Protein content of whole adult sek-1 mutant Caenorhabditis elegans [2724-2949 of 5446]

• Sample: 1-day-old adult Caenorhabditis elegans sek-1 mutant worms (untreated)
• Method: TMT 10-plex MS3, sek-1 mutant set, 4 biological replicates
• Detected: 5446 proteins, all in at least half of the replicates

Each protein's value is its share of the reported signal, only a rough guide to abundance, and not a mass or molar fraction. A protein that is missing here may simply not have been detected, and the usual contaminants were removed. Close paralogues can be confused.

2724. CELE_W04E12.7 – Nucleoside-diphosphate kinase	83 ppm
2725. F54F2.7 – Uncharacterized protein F54F2.7	83 ppm
2726. jmjd-5 – JuMonJi (Transcription factor) Domain protein	83 ppm
2727. ctg-1 – Protein ctg-1	83 ppm
2728. perm-5 – PERMeable eggshell	83 ppm
2729. gex-3 – Membrane-associated protein gex-3	83 ppm
2730. apm-3 – AdaPtin, Mu/medium chain (Clathrin associated complex)	83 ppm
2731. alkb-8 – ALKylated DNA repair protein AlkB homolog	83 ppm
2732. CELE_Y75B8A.24 – 1-phosphatidylinositol 4-kinase	83 ppm
2733. CELE_F25H2.4 – MPN domain-containing protein	83 ppm
2734. ttr-20 – TransThyretin-Related family domain	83 ppm
2735. ncx-3 – Na/Ca eXchangers	83 ppm
2736. D2023.4 – Thialysine N-epsilon-acetyltransferase	83 ppm
2737. unc-59 – Septin	83 ppm
2738. C37H5.13 – Acyl-coenzyme A thioesterase 8	82 ppm
2739. CELE_DC2.5 – DeHydrogenases, Short chain	82 ppm
2740. lnp-1 – Endoplasmic reticulum junction formation protein lunapark-1	82 ppm
2741. epn-1 – EPsiN (Endocytic protein) homolog	82 ppm
2742. CELE_Y67H2A.7 – Peptidase M3A/M3B catalytic domain-containing protein	82 ppm
2743. tba-4 – Tubulin alpha chain	82 ppm
2744. CELE_Y69A2AR.21 – Coiled-coil domain-containing protein 12	82 ppm
2745. aak-1 – 5'-AMP-activated protein kinase catalytic subunit alpha-1	82 ppm
2746. C36F7.5 – Uncharacterized protein	82 ppm
2747. mspn-1 – Mitochondrial sorting homolog	82 ppm
2748. egl-3 – Neuroendocrine convertase 2	82 ppm
2749. B0491.7 – Diphthine synthase	82 ppm
2750. letm-1 – LETM1 (Leucine zipper, EF-hand, TransMembrane mitochondrial protein) homolog	82 ppm
2751. CELE_Y66D12A.8 – STING ER exit protein	82 ppm
2752. CELE_R10H10.3 – CUB domain-containing protein	82 ppm
2753. efa-6 – Exchange factor for Arf-6	82 ppm
2754. CELE_F23B12.4 – ShKT domain-containing protein	82 ppm
2755. CELE_Y105E8A.3 – Proton-coupled zinc antiporter SLC30A5	82 ppm
2756. sec-20 – Yeast SEC homolog	82 ppm
2757. CELE_T11G6.5 – SET domain-containing protein	82 ppm
2758. csn-5 – COP9 signalosome complex subunit 5	82 ppm
2759. CELE_F26E4.4 – DNA-directed RNA polymerase III subunit RPC4	82 ppm
2760. ZC262.2 – Uncharacterized protein ZC262.2	82 ppm
2761. C44E4.5 – NudC domain-containing protein 1	82 ppm
2762. pqn-80 – Prion-like-(Q/N-rich)-domain-bearing protein	82 ppm
2763. C13B4.1 – DOMON domain-containing protein	82 ppm
2764. unc-98 – Zinc finger protein unc-98	82 ppm
2765. B0507.2 – BRO1 domain-containing protein BROX homolog	82 ppm
2766. cdr-6 – CaDmium Responsive	82 ppm
2767. CELE_Y43F8A.2 – Lipoprotein	81 ppm
2768. nuaf-1 – Probable complex I intermediate-associated protein 30, mitochondrial	81 ppm
2769. cacn-1 – Splicing factor Cactin	81 ppm
2770. CELE_Y42H9AR.1 – PDZ GRASP-type domain-containing protein	81 ppm
2771. rme-6 – Receptor-mediated endocytosis protein 6	81 ppm
2772. col-184 – COLlagen	81 ppm
2773. lim-8 – LIM domain family	81 ppm
2774. ppfr-2 – Protein Phosphatase Four Regulatory subunit	81 ppm
2775. rnr-2 – Ribonucleoside-diphosphate reductase small chain	81 ppm
2776. T26G10.1 – Putative ATP-dependent RNA helicase T26G10.1	81 ppm
2777. C27A7.6 – MFS domain-containing protein	81 ppm
2778. CELE_F16H6.10 – FTH domain-containing protein	81 ppm
2779. CELE_T23G11.1 – Transmembrane protein	81 ppm
2780. mrpl-55 – Mitochondrial Ribosomal Protein, Large	81 ppm
2781. cogc-3 – Conserved Oligomeric Golgi (COG) Component	81 ppm
2782. nstp-5 – Nucleotide Sugar TransPorter family	81 ppm
2783. dhs-11 – DeHydrogenases, Short chain	81 ppm
2784. sep-1 – Separin homolog sep-1	80 ppm
2785. CELE_Y47D9A.1 – Nucleotidyl transferase domain-containing protein	80 ppm
2786. E02H1.6 – Adenylate kinase isoenzyme 6 homolog	80 ppm
2787. CELE_F54E12.2 – Transcription termination factor 2	80 ppm
2788. snrp-40.1 – Small Nuclear RibonucleoProtein homolog	80 ppm
2789. C29F7.3 – UMP-CMP kinase 1	80 ppm
2790. let-765 – Protein strawberry notch homolog	80 ppm
2791. mrp-4 – Multidrug resistance-associated protein 1	80 ppm
2792. col-104 – COLlagen	80 ppm
2793. acl-1 – Putative 1-acyl-sn-glycerol-3-phosphate acyltransferase acl-1	80 ppm
2794. crn-1 – Flap endonuclease 1	80 ppm
2795. CELE_Y48G10A.4 – INTegrator complex Subunit homolog	80 ppm
2796. B0024.4 – CUB_2 domain-containing protein	80 ppm
2797. CELE_H05L14.2 – RING-type E3 ubiquitin transferase	80 ppm
2798. riok-3 – Serine/threonine-protein kinase RIO3	80 ppm
2799. trip-4 – ASC-1	80 ppm
2800. CELE_Y32F6A.5 – Retinoid-inducible serine carboxypeptidase	80 ppm
2801. ttr-45 – TransThyretin-Related family domain	80 ppm
2802. CELE_Y57G11C.43 – Protein KTI12 homolog	80 ppm
2803. tmem-131 – Transmembrane protein 131 homolog	80 ppm
2804. cyld-1 – CYLinDromatosis (Human disease gene) homolog	80 ppm
2805. CELE_F59E12.1 – Bromo domain-containing protein	80 ppm
2806. CELE_K01A11.2 – protein-histidine N-methyltransferase	79 ppm
2807. CELE_Y37E11B.5 – tRNA-dihydrouridine(47) synthase	79 ppm
2808. flap-1 – FLi1-Associated Protein homolog	79 ppm
2809. mrps-28 – Mitochondrial Ribosomal Protein, Small	79 ppm
2810. lin-65 – LIN-65L	79 ppm
2811. dcr-1 – Endoribonuclease dcr-1	79 ppm
2812. scav-4 – SCAVenger receptor (CD36 family) related	79 ppm
2813. cmtr-1 – Cap-specific mRNA (nucleoside-2'-O-)-methyltransferase 1	79 ppm
2814. mrps-30 – Mitochondrial Ribosomal Protein, Small	79 ppm
2815. K12H4.5 – Uncharacterized protein K12H4.5	79 ppm
2816. mrpl-18 – Large ribosomal subunit protein uL18m	79 ppm
2817. C37H5.5 – Nucleolar complex protein 3 homolog	79 ppm
2818. let-504 – NF-kappa-B-activating protein C-terminal domain-containing protein	79 ppm
2819. rfc-4 – Replication factor C subunit 4	79 ppm
2820. ocrl-1 – OCRL (Lowe's oculocerebrorenal syndrome protein) homolog	79 ppm
2821. lys-8 – LYSozyme	79 ppm
2822. tomm-40 – Mitochondrial import receptor subunit TOM40 homolog	79 ppm
2823. C34B2.8 – NADH dehydrogenase [ubiquinone] 1 alpha subcomplex subunit 13	79 ppm
2824. CELE_W02B12.1 – Lipase_GDSL domain-containing protein	79 ppm
2825. CELE_D2030.3 – Fanconi anemia group I protein	79 ppm
2826. F25B5.3 – Putative cytosolic 5'-nucleotidase 3	78 ppm
2827. mex-5 – Zinc finger protein mex-5	78 ppm
2828. skr-18 – SKp1 Related (Ubiquitin ligase complex component)	78 ppm
2829. CELE_K11H12.7 – Protein sleepless	78 ppm
2830. B0261.7 – Zf-tcix domain-containing protein	78 ppm
2831. CELE_F58B3.6 – Interferon-related developmental regulator N-terminal domain-containing protein	78 ppm
2832. uaf-2 – U2AF splicing factor	78 ppm
2833. CELE_H20J04.4 – RNA helicase	78 ppm
2834. CELE_M01H9.3 – Expressed conserved protein	78 ppm
2835. atn-1 – Alpha-actinin, sarcomeric	78 ppm
2836. seu-1 – Protein seu-1	78 ppm
2837. cyn-16 – CYclophyliN	78 ppm
2838. mek-1 – Dual specificity mitogen-activated protein kinase kinase mek-1	78 ppm
2839. CELE_T04C9.1 – Rho GTPase-activating protein 26	78 ppm
2840. B0205.12 – YtxH domain-containing protein	78 ppm
2841. CELE_Y17G7B.3 – hydroxyacylglutathione hydrolase	78 ppm
2842. efr-3 – Protein EFR3 homolog	78 ppm
2843. C53A5.13 – Fibronectin type-III domain-containing protein	78 ppm
2844. B0252.5 – Uncharacterized protein B0252.5	78 ppm
2845. mrps-16 – Small ribosomal subunit protein bS16m	78 ppm
2846. ndub-2 – Probable NADH dehydrogenase [ubiquinone] 1 beta subcomplex subunit 2, mitochondrial	78 ppm
2847. CELE_Y37E3.11 – ethanolamine-phosphate cytidylyltransferase	78 ppm
2848. mpst-3 – MercaptoPyruvate SulfurTransferase homolog	78 ppm
2849. CELE_Y105E8A.2 – Endoplasmic reticulum lectin 1	78 ppm
2850. CELE_Y57A10A.13 – 3'-5' exonuclease domain-containing protein	78 ppm
2851. CELE_F25B4.5 – Pre-mRNA-processing factor 39	78 ppm
2852. CELE_F45H10.2 – Cytochrome b-c1 complex subunit 8	78 ppm
2853. CELE_Y6B3B.9 – C2H2-type domain-containing protein	78 ppm
2854. inft-2 – INverted Formin/formin Three-related	78 ppm
2855. ulp-1 – Sentrin-specific protease	78 ppm
2856. vars-1 – Valyl Amino-acyl tRNA Synthetase	77 ppm
2857. C47B2.9 – RNA-binding S4 domain-containing protein	77 ppm
2858. CELE_F23F1.5 – Snurportin-1	77 ppm
2859. tag-335 – Mannose-1-phosphate guanylyltransferase catalytic subunit beta	77 ppm
2860. CELE_T05C3.6 – PLD phosphodiesterase domain-containing protein	77 ppm
2861. trap-4 – TRanslocon-Associated Protein	77 ppm
2862. mdf-1 – MAD (Yeast Mitosis arrest DeFicient) related	77 ppm
2863. C35B1.5 – Thioredoxin domain-containing protein	77 ppm
2864. dip-2 – Disco-Interacting Protein 2 homolog	77 ppm
2865. mex-6 – Zinc finger protein mex-6	77 ppm
2866. syx-5 – Putative syntaxin-5	77 ppm
2867. pelo-1 – Protein pelota homolog	77 ppm
2868. CELE_K08D8.6 – CUB-like domain-containing protein	77 ppm
2869. CELE_F33E11.3 – Protein phosphatase 1 regulatory subunit 21 N-terminal domain-containing protein	77 ppm
2870. gad-3 – Probable aldehyde oxidase gad-3	77 ppm
2871. CELE_F52G2.3 – RSD-2 N-terminal domain-containing protein	77 ppm
2872. CELE_F57B10.8 – Activator of basal transcription 1	77 ppm
2873. B0495.9 – Uncharacterized protein B0495.9	77 ppm
2874. CELE_K07A12.4 – Tr-type G domain-containing protein	77 ppm
2875. CELE_K09H9.2 – Sister chromatid cohesion protein DCC1	77 ppm
2876. tag-296 – Uncharacterized protein	77 ppm
2877. CELE_R09B3.3 – RRM domain-containing protein	77 ppm
2878. sec-6 – Exocyst complex component 3	76 ppm
2879. vem-1 – Protein vem-1	76 ppm
2880. CELE_F32D8.12 – D-lactate dehydrogenase (cytochrome)	76 ppm
2881. dcs-1 – m7GpppX diphosphatase	76 ppm
2882. CELE_T23E7.2 – Aggrecan core protein	76 ppm
2883. CELE_Y54E10A.12 – PH domain-containing protein	76 ppm
2884. CELE_F08G2.7 – Uncharacterized protein	76 ppm
2885. endu-2 – ENDonuclease, poly(U) specific	76 ppm
2886. tlk-1 – Tousled-Like Kinase	76 ppm
2887. hsp-25 – Heat Shock Protein	76 ppm
2888. CELE_F29C6.1 – TCTP domain-containing protein	76 ppm
2889. C06E1.9 – Uncharacterized protein C06E1.9	76 ppm
2890. nsun-4 – 5-cytosine rRNA methyltransferase nsun-4	76 ppm
2891. abhd-11.2 – ABHydrolase Domain containing homolog	76 ppm
2892. CELE_Y54E10BR.4 – RNA-binding protein NOB1	76 ppm
2893. vps-33.1 – Vacuolar protein sorting-associated protein 33A	76 ppm
2894. lbp-7 – Fatty acid-binding protein homolog 7	76 ppm
2895. lect-2 – Leukocyte cell-derived chemotaxin-2 homolog	76 ppm
2896. CELE_T02B11.3 – DUF19 domain-containing protein	76 ppm
2897. CELE_F07A5.2 – Expressed conserved protein	75 ppm
2898. rad-8 – Reticulon-4-interacting protein 1, mitochondrial	75 ppm
2899. CELE_Y48A6B.7 – CMP/dCMP-type deaminase domain-containing protein	75 ppm
2900. ppat-1 – Amidophosphoribosyltransferase	75 ppm
2901. CELE_R10H10.6 – riboflavin kinase	75 ppm
2902. CELE_D1054.3 – SGS domain-containing protein	75 ppm
2903. pnn-1 – PiNiN nuclear speckle-associated protein and splicing factor homolog	75 ppm
2904. CELE_Y75B8A.25 – RanBD1 domain-containing protein	75 ppm
2905. mrpl-11 – Large ribosomal subunit protein uL11m	75 ppm
2906. bas-1 – Biogenic Amine Synthesis related	75 ppm
2907. CELE_H06H21.8 – CHK kinase-like domain-containing protein	75 ppm
2908. C01G8.1 – Uncharacterized protein	75 ppm
2909. C34H4.2 – CUB_2 domain-containing protein	75 ppm
2910. wdfy-2 – WD repeat and FYVE domain-containing protein 2	75 ppm
2911. natc-1 – N-alpha-AcetylTransferase C complex subunit	75 ppm
2912. haf-6 – HAlF transporter (PGP related)	75 ppm
2913. pix-1 – PIX (PAK (p21-activated kinase) Interacting eXchange factor) homolog	75 ppm
2914. pph-4.1 – Serine/threonine-protein phosphatase 4 catalytic subunit 1	75 ppm
2915. cogc-8 – Conserved oligomeric Golgi complex subunit 8	75 ppm
2916. rpb-8 – Probable DNA-directed RNA polymerases I, II, and III subunit RPABC3	75 ppm
2917. F44B9.5 – Lipid droplet-regulating VLDL assembly factor AUP1 homolog	75 ppm
2918. C41G7.9 – TspO/MBR family protein	75 ppm
2919. ced-5 – CED-5	75 ppm
2920. CELE_Y71H2AM.9 – Proton-coupled zinc antiporter SLC30A9, mitochondrial	74 ppm
2921. rrf-1 – RNA-dependent RNA polymerase Family	74 ppm
2922. nol-16 – Nucleolar protein 16	74 ppm
2923. CELE_K06A5.2 – DUF389 domain membrane protein	74 ppm
2924. swsn-6 – SWI/SNF nucleosome remodeling complex component	74 ppm
2925. mtss-1 – Single-stranded DNA-binding protein, mitochondrial	74 ppm
2926. rpb-7 – RNA Polymerase II (B) subunit	74 ppm
2927. dus-2 – DihydroUridine Synthase two homolog	74 ppm
2928. csn-3 – COP9 signalosome complex subunit 3	74 ppm
2929. ile-2 – Intracellular LEctin	74 ppm
2930. stau-1 – STAUfen (DsRNA binding protein) homolog	74 ppm
2931. rsr-2 – SRRM2 protein homolog rsr-2	74 ppm
2932. chil-10 – CHItinase-Like	74 ppm
2933. thoc-7 – THO Complex (Transcription factor/nuclear export) subunit	74 ppm
2934. mrpl-15 – Mitochondrial Ribosomal Protein, Large	74 ppm
2935. fpn-1.1 – FerroPortiN	74 ppm
2936. CELE_R05H5.3 – protein-disulfide reductase	74 ppm
2937. C08F8.3 – Uncharacterized protein	74 ppm
2938. lron-3 – ELRR (Extracellular Leucine-Rich Repeat) ONly	74 ppm
2939. cnep-1 – CTD nuclear envelope phosphatase 1 homolog	74 ppm
2940. CELE_F10G8.1 – Protein-tyrosine-phosphatase	74 ppm
2941. CELE_R05D11.9 – Sphingomyelin phosphodiesterase 4	74 ppm
2942. cyk-1 – CYtoKinesis defect	74 ppm
2943. sars-2 – Seryl Amino-acyl tRNA Synthetase	74 ppm
2944. mre-11 – Double-strand break repair protein mre-11	74 ppm
2945. CELE_M04C9.3 – Pyroglutamyl-peptidase 1	73 ppm
2946. ehs-1 – EHS-1	73 ppm
2947. clec-56 – C-type LECtin	73 ppm
2948. mlc-7 – Myosin Light Chain	73 ppm
2949. lrp-2 – Low-density lipoprotein RecePtor related	73 ppm